Title: Phosphatidylinositol species in mouse NIH-3T3 fibroblasts after 10 minutes of DMSO vehicle

Mouse NIH-3T3 fibroblasts grown in serum-containing DMEM were exposed to DMSO vehicle for 10 minutes and then harvested. Their phosphatidylinositol (PI) molecular species were measured by targeted LC-MS/MS that reads out the two fatty acyl chains. These vehicle cells are the baseline for a study of how PI acyl-chain composition shifts when cells are pushed toward programmed death.

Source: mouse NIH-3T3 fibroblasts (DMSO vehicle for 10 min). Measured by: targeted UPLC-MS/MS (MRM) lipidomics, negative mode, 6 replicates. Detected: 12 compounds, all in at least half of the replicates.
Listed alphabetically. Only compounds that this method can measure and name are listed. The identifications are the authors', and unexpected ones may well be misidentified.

  PI 16:0_18:1
  PI 16:0_20:3
  PI 16:0_20:4
  PI 16:1_18:1
  PI 18:0_20:3
  PI 18:0_20:4
  PI 18:0_22:5
  PI 18:0_22:6
  PI 18:1_18:1
  PI 18:1_20:3
  PI 18:1_20:4
  PI 18:1_20:5

The panel covers only twelve preselected PI species, ranging from monounsaturated forms such as PI 18:1_18:1 to polyunsaturated forms carrying 20:3, 20:4, 20:5, 22:5 or 22:6 chains, so it is a targeted survey rather than a full PI inventory. Each value is a species' share of the measured PI pool, not an absolute amount.